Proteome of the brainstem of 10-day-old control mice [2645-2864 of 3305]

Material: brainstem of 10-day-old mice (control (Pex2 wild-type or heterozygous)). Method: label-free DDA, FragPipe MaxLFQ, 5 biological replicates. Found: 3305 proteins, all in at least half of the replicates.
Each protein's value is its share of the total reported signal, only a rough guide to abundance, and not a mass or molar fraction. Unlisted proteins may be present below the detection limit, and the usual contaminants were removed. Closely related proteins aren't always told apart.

• Abraxas2, BRISC complex subunit Abraxas 2; 28 ppm
• Arih1, E3 ubiquitin-protein ligase ARIH1; 28 ppm
• Ago2, Protein argonaute-2; 28 ppm
• Vcpip1, Deubiquitinating protein VCPIP1; 28 ppm
• Hid1, Protein HID1; 28 ppm, detected in 4 of 5
• Ubxn6, UBX domain-containing protein 6; 28 ppm
• Astn1, Astrotactin-1; 28 ppm
• Gab1, GRB2-associated-binding protein 1; 28 ppm
• Enpp5, Ectonucleotide pyrophosphatase/phosphodiesterase family member 5; 28 ppm
• Ryr2, Ryanodine receptor 2; 28 ppm
• Cracd, Capping protein-inhibiting regulator of actin dynamics; 28 ppm
• Syne1, Nesprin-1; 28 ppm
• Rab2b, Ras-related protein Rab-2B; 28 ppm
• Enpp2, Autotaxin; 28 ppm
• Fn1, Fibronectin; 28 ppm
• Osgep, tRNA N6-adenosine threonylcarbamoyltransferase; 28 ppm
• Rftn1, Raftlin; 28 ppm
• Aspscr1, Tether containing UBX domain for GLUT4; 28 ppm
• Ccdc25, Coiled-coil domain-containing protein 25; 28 ppm
• Atg7, Ubiquitin-like modifier-activating enzyme ATG7; 28 ppm
• Sorl1, Sortilin-related receptor; 28 ppm
• Shoc2, Leucine-rich repeat protein SHOC-2; 28 ppm
• Ubtf, Nucleolar transcription factor 1; 28 ppm
• Carmil1, F-actin-uncapping protein LRRC16A; 28 ppm
• Hsd17b11, Estradiol 17-beta-dehydrogenase 11; 28 ppm
• Tanc2, Protein TANC2; 28 ppm, detected in 3 of 5
• Abca5, Cholesterol transporter ABCA5; 28 ppm
• Dhrs4, Dehydrogenase/reductase SDR family member 4; 28 ppm
• Usp24, Ubiquitin carboxyl-terminal hydrolase 24; 28 ppm
• Chmp2b, Charged multivesicular body protein 2b; 28 ppm, detected in 4 of 5
• Sdk2, Protein sidekick-2; 27 ppm
• Lyplal1, Lysophospholipase-like protein 1; 27 ppm
• Drap1, Dr1-associated corepressor; 27 ppm, detected in 3 of 5
• Abcb7, Iron-sulfur clusters transporter ABCB7, mitochondrial; 27 ppm
• Xpo5, Exportin-5; 27 ppm
• Fdft1, Squalene synthase; 27 ppm
• Tmem106b, Transmembrane protein 106B; 27 ppm, detected in 4 of 5
• Mrps22, Small ribosomal subunit protein mS22; 27 ppm
• As3mt, Arsenite methyltransferase; 27 ppm
• Rhot2, Mitochondrial Rho GTPase 2; 27 ppm, detected in 4 of 5
• Ablim1, Actin-binding LIM protein 1; 27 ppm
• Mrps16, Small ribosomal subunit protein bS16m; 27 ppm, detected in 4 of 5
• Vps50, Syndetin; 27 ppm
• Cpne2, Copine-2; 27 ppm
• Dock9, Dedicator of cytokinesis protein 9; 27 ppm
• Ctbp2, C-terminal-binding protein 2; 27 ppm, detected in 4 of 5
• Mrps28, Small ribosomal subunit protein bS1m; 27 ppm
• Slc39a10, Zinc transporter ZIP10; 27 ppm
• Strbp, Spermatid perinuclear RNA-binding protein; 27 ppm
• Dhrs13, Dehydrogenase/reductase SDR family member 13; 27 ppm
• Cdc42ep1, Cdc42 effector protein 1; 27 ppm
• Pdcd6, Programmed cell death protein 6; 27 ppm, detected in 4 of 5
• Kazn, Kazrin; 27 ppm, detected in 4 of 5
• Agrn, Agrin; 27 ppm
• Shank1, SH3 and multiple ankyrin repeat domains protein 1; 27 ppm
• Mast1, Microtubule-associated serine/threonine-protein kinase 1; 27 ppm
• Calb1, Calbindin; 27 ppm, detected in 4 of 5
• Scrn3, Secernin-3; 27 ppm
• Sec11c, Signal peptidase complex catalytic subunit SEC11C; 27 ppm
• Ptpn23, Tyrosine-protein phosphatase non-receptor type 23; 27 ppm
• Dnajc10, DnaJ homolog subfamily C member 10; 27 ppm
• Slc22a23, Solute carrier family 22 member 23; 27 ppm
• Grm7, Metabotropic glutamate receptor 7; 27 ppm
• Fam114a2, Protein FAM114A2; 27 ppm
• Camlg, Guided entry of tail-anchored proteins factor CAMLG; 27 ppm
• Sorbs2, Sorbin and SH3 domain-containing protein 2; 26 ppm
• Plcl1, Inactive phospholipase C-like protein 1; 26 ppm
• Fmr1, Fragile X messenger ribonucleoprotein 1; 26 ppm
• Stim1, Stromal interaction molecule 1; 26 ppm
• Pbdc1, Protein PBDC1; 26 ppm
• Cacna1e, Voltage-dependent R-type calcium channel subunit alpha-1E; 26 ppm, detected in 4 of 5
• Gba2, Non-lysosomal glucosylceramidase; 26 ppm
• Itgav, Integrin alpha-V; 26 ppm
• Mrpl16, Large ribosomal subunit protein uL16m; 26 ppm
• Nrp2, Neuropilin-2; 26 ppm
• Rbm25, RNA-binding protein 25; 26 ppm
• Ylpm1, YLP motif-containing protein 1; 26 ppm
• Prkaa1, 5'-AMP-activated protein kinase catalytic subunit alpha-1; 26 ppm
• Cdc5l, Cell division cycle 5-like protein; 26 ppm
• Msra, Mitochondrial peptide methionine sulfoxide reductase; 26 ppm
• Spon1, Spondin-1; 26 ppm
• Mrpl24, Large ribosomal subunit protein uL24m; 26 ppm
• Adss1, Adenylosuccinate synthetase isozyme 1; 26 ppm, detected in 3 of 5
• Camsap2, Calmodulin-regulated spectrin-associated protein 2; 26 ppm
• Erc2, ERC protein 2; 26 ppm
• Ublcp1, Ubiquitin-like domain-containing CTD phosphatase 1; 26 ppm
• Mpp3, MAGUK p55 subfamily member 3; 26 ppm
• Acsl4, Long-chain-fatty-acid--CoA ligase 4; 26 ppm
• Myo1d, Unconventional myosin-Id; 26 ppm, detected in 4 of 5
• Xpo7, Exportin-7; 26 ppm
• Txndc17, Thioredoxin domain-containing protein 17; 26 ppm, detected in 3 of 5
• Tcf25, Ribosome quality control complex subunit TCF25; 26 ppm
• Ric8a, Chaperone Ric-8A; 26 ppm
• Mrps5, Small ribosomal subunit protein uS5m; 26 ppm
• Magee1, Melanoma-associated antigen E1; 26 ppm
• Adprs, ADP-ribosylhydrolase ARH3; 26 ppm
• Vps33a, Vacuolar protein sorting-associated protein 33A; 25 ppm
• Rgs10, Regulator of G-protein signaling 10; 25 ppm
• Folh1, Glutamate carboxypeptidase 2; 25 ppm
• Prkcq, Protein kinase C theta type; 25 ppm, detected in 4 of 5
• Gatad2b, Transcriptional repressor p66-beta; 25 ppm
• Trim9, E3 ubiquitin-protein ligase TRIM9; 25 ppm
• Ncbp1, Nuclear cap-binding protein subunit 1; 25 ppm
• Dock4, Dedicator of cytokinesis protein 4; 25 ppm
• Stau1, Double-stranded RNA-binding protein Staufen homolog 1; 25 ppm, detected in 4 of 5
• Myadm, Myeloid-associated differentiation marker; 25 ppm
• Poldip2, Polymerase delta-interacting protein 2; 25 ppm
• Fnbp1l, Formin-binding protein 1-like; 25 ppm
• Arfgef2, Brefeldin A-inhibited guanine nucleotide-exchange protein 2; 25 ppm
• Crot, Peroxisomal carnitine O-octanoyltransferase; 25 ppm
• H2-D1, H-2 class I histocompatibility antigen, D-B alpha chain; 25 ppm
• Camkk2, Calcium/calmodulin-dependent protein kinase kinase 2; 25 ppm, detected in 3 of 5
• Sh3pxd2b, SH3 and PX domain-containing protein 2B; 25 ppm
• Trappc11, Trafficking protein particle complex subunit 11; 25 ppm
• Sh3gl3, Endophilin-A3; 25 ppm
• Tgm2, Protein-glutamine gamma-glutamyltransferase 2; 25 ppm, detected in 4 of 5
• Tpbg, Trophoblast glycoprotein; 25 ppm, detected in 4 of 5
• Plcl2, Inactive phospholipase C-like protein 2; 25 ppm
• Oplah, 5-oxoprolinase; 25 ppm, detected in 4 of 5
• Exoc1, Exocyst complex component 1; 25 ppm
• Vasp, Vasodilator-stimulated phosphoprotein; 25 ppm
• Smarca4, SWI/SNF-related matrix-associated actin-dependent regulator of chromatin subfamily A member 4; 25 ppm
• Sec24a, Protein transport protein Sec24A; 25 ppm
• Serpinc1, Antithrombin-III; 25 ppm
• Glyr1, Cytokine-like nuclear factor N-PAC; 25 ppm
• Wnk2, Serine/threonine-protein kinase WNK2; 25 ppm
• Arhgap44, Rho GTPase-activating protein 44; 25 ppm
• Hexa, Beta-hexosaminidase subunit alpha; 25 ppm
• Snx18, Sorting nexin-18; 25 ppm
• Birc6, Dual E2 ubiquitin-conjugating enzyme/E3 ubiquitin-protein ligase BIRC6; 25 ppm
• Arhgap5, Rho GTPase-activating protein 5; 25 ppm
• Sh3kbp1, SH3 domain-containing kinase-binding protein 1; 25 ppm
• Astn2, Astrotactin-2; 24 ppm
• Bcr, Breakpoint cluster region protein; 24 ppm
• Fahd1, Oxaloacetate tautomerase FAHD1, mitochondrial; 24 ppm, detected in 4 of 5
• Srsf9, Serine/arginine-rich splicing factor 9; 24 ppm, detected in 4 of 5
• Vps53, Vacuolar protein sorting-associated protein 53 homolog; 24 ppm
• Abca2, ATP-binding cassette sub-family A member 2; 24 ppm, detected in 4 of 5
• Unc119, Protein unc-119 homolog A; 24 ppm, detected in 4 of 5
• Polr2h, DNA-directed RNA polymerases I, II, and III subunit RPABC3; 24 ppm
• Tomm34, Mitochondrial import receptor subunit TOM34; 24 ppm
• Gprasp1, G-protein coupled receptor-associated sorting protein 1; 24 ppm
• Dpy19l1, Protein C-mannosyl-transferase DPY19L1; 24 ppm
• Agpat5, 1-acyl-sn-glycerol-3-phosphate acyltransferase epsilon; 24 ppm, detected in 4 of 5
• Gas7, Growth arrest-specific protein 7; 24 ppm
• Ube3c, Ubiquitin-protein ligase E3C; 24 ppm
• Btbd17, BTB/POZ domain-containing protein 17; 24 ppm
• Mrpl27, Large ribosomal subunit protein bL27m; 24 ppm, detected in 3 of 5
• Arfip1, Arfaptin-1; 24 ppm
• Supt5h, Transcription elongation factor SPT5; 24 ppm
• Sgta, Small glutamine-rich tetratricopeptide repeat-containing protein alpha; 24 ppm
• Ano8, Anoctamin-8; 24 ppm, detected in 3 of 5
• Sez6l, Seizure 6-like protein; 24 ppm, detected in 4 of 5
• Golm2, Protein GOLM2; 24 ppm
• Usp8, Ubiquitin carboxyl-terminal hydrolase 8; 24 ppm
• Wdr44, WD repeat-containing protein 44; 24 ppm
• Get1, Guided entry of tail-anchored proteins factor 1; 24 ppm, detected in 4 of 5
• Itpr1, Inositol 1,4,5-trisphosphate-gated calcium channel ITPR1; 24 ppm
• Snx17, Sorting nexin-17; 24 ppm
• Tbrg4, FAST kinase domain-containing protein 4; 24 ppm
• Fut8, Alpha-(1,6)-fucosyltransferase; 24 ppm, detected in 3 of 5
• Kank4, KN motif and ankyrin repeat domain-containing protein 4; 24 ppm, detected in 4 of 5
• Alg5, Dolichyl-phosphate beta-glucosyltransferase; 24 ppm
• Cpsf7, Cleavage and polyadenylation specificity factor subunit 7; 24 ppm
• Slc25a23, Mitochondrial adenyl nucleotide antiporter SLC25A23; 24 ppm
• Cttnbp2, Cortactin-binding protein 2; 24 ppm, detected in 4 of 5
• Arhgap23, Rho GTPase-activating protein 23; 24 ppm
• Nfu1, NFU1 iron-sulfur cluster scaffold homolog, mitochondrial; 24 ppm, detected in 4 of 5
• Rpa1, Replication protein A 70 kDa DNA-binding subunit; 24 ppm
• Stxbp3, Syntaxin-binding protein 3; 24 ppm
• Ttc3, E3 ubiquitin-protein ligase TTC3; 24 ppm
• Mospd2, Motile sperm domain-containing protein 2; 24 ppm
• Ccdc136, Coiled-coil domain-containing protein 136; 24 ppm
• Abracl, Costars family protein ABRACL; 23 ppm, detected in 3 of 5
• Ptpn1, Tyrosine-protein phosphatase non-receptor type 1; 23 ppm
• Itch, E3 ubiquitin-protein ligase Itchy; 23 ppm
• Itih3, Inter-alpha-trypsin inhibitor heavy chain H3; 23 ppm
• Nherf2, Na(+)/H(+) exchange regulatory cofactor NHE-RF2; 23 ppm
• Cpne5, Copine-5; 23 ppm, detected in 4 of 5
• Sqor, Sulfide:quinone oxidoreductase, mitochondrial; 23 ppm, detected in 3 of 5
• Gys1, Glycogen [starch] synthase, muscle; 23 ppm
• Luc7l, Putative RNA-binding protein Luc7-like 1; 23 ppm
• Pitpnm2, Membrane-associated phosphatidylinositol transfer protein 2; 23 ppm, detected in 4 of 5
• Mindy1, Ubiquitin carboxyl-terminal hydrolase MINDY-1; 23 ppm
• Sltm, SAFB-like transcription modulator; 23 ppm
• Igsf1, Immunoglobulin superfamily member 1; 23 ppm
• Lrrfip2, Leucine-rich repeat flightless-interacting protein 2; 23 ppm, detected in 4 of 5
• Ube4a, Ubiquitin conjugation factor E4 A; 23 ppm, detected in 4 of 5
• Dab2ip, Disabled homolog 2-interacting protein; 23 ppm
• Itga6, Integrin alpha-6; 23 ppm
• Spcs3, Signal peptidase complex subunit 3; 23 ppm, detected in 4 of 5
• Mrps27, Small ribosomal subunit protein mS27; 23 ppm
• Sos1, Son of sevenless homolog 1; 23 ppm
• Als2, Alsin; 23 ppm
• Otud6b, Deubiquitinase OTUD6B; 23 ppm, detected in 4 of 5
• Igsf3, Immunoglobulin superfamily member 3; 23 ppm
• Robo1, Roundabout homolog 1; 23 ppm
• Pkp4, Plakophilin-4; 23 ppm
• Fry, Protein furry homolog; 23 ppm
• Fbxl16, F-box/LRR-repeat protein 16; 23 ppm, detected in 4 of 5
• Exoc6b, Exocyst complex component 6B; 23 ppm, detected in 4 of 5
• Ube2z, Ubiquitin-conjugating enzyme E2 Z; 22 ppm
• Plin3, Perilipin-3; 22 ppm
• Thumpd1, THUMP domain-containing protein 1; 22 ppm
• Trappc2l, Trafficking protein particle complex subunit 2-like protein; 22 ppm, detected in 3 of 5
• Ctps2, CTP synthase 2; 22 ppm
• Uchl4, Ubiquitin carboxyl-terminal hydrolase isozyme L4; 22 ppm
• Nqo1, NAD(P)H dehydrogenase [quinone] 1; 22 ppm, detected in 3 of 5
• Cryzl2, Quinone oxidoreductase-like protein 2; 22 ppm, detected in 4 of 5
• Ptprf, Receptor-type tyrosine-protein phosphatase F; 22 ppm
• Dzank1, Double zinc ribbon and ankyrin repeat-containing protein 1; 22 ppm
• Pdzd8, PDZ domain-containing protein 8; 22 ppm
• Ppif, Peptidyl-prolyl cis-trans isomerase F, mitochondrial; 22 ppm, detected in 3 of 5
• Scn2b, Sodium channel regulatory subunit beta-2; 22 ppm, detected in 4 of 5
• Map2k6, Dual specificity mitogen-activated protein kinase kinase 6; 22 ppm
• Cetn2, Centrin-2; 22 ppm
• Pdpr, Pyruvate dehydrogenase phosphatase regulatory subunit, mitochondrial; 22 ppm
• Ppp6r1, Serine/threonine-protein phosphatase 6 regulatory subunit 1; 22 ppm
• Mrps24, Small ribosomal subunit protein uS3m; 22 ppm
• Ptgfrn, Prostaglandin F2 receptor negative regulator; 22 ppm